NCU09057, LEA domain-containing protein, Neurospora crassa [Q7S1U2]

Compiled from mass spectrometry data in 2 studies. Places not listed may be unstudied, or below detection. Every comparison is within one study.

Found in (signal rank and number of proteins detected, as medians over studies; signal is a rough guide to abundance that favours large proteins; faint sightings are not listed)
  conidia  rank 89 of 3600 (1 study)
  mycelium  rank 770 of 3600 (1 study)
  cultured cells  rank 1200 of 3600 (1 study)